CG4646 UPF0587 protein CG4646, Drosophila melanogaster

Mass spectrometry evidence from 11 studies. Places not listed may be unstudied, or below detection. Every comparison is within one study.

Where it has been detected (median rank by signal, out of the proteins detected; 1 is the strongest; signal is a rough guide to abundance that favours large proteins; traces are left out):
- preblastoderm embryo extract — #690 of 2500 (1 study)
- testis — #1800 of 5700 (1 study)
- embryo — #1000 of 1600 (1 study)
- prepupa — #2200 of 6900 (1 study)
- larva — #2400 of 5100 (2 studies, 2200 to 2600)
- head — #2800 of 5800 (2 studies)
- S2R+ cells — #2500 of 4200 (1 study)
- whole body — #3000 of 4900 (2 studies, 1900 to 4000)

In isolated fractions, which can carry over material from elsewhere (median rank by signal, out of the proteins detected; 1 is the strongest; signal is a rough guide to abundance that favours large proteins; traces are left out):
- L2-4 cells, cytoplasm — #450 of 3300 (1 study)
- L2-4 cells, membranes — #880 of 3900 (1 study)
- L2-4 cells, soluble nuclear extract — #940 of 3800 (1 study)
- L2-4 cells, chromatin — #980 of 3400 (1 study)

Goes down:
- P. entomophila infection (6 h) vs uninfected [dissected guts of adult male Drosophila melanogaster]: 1.6× (n=5)
- Fl(2)d knockdown vs lacZ control knockdown [Drosophila S2R+ cells]: 1.9× (n=4)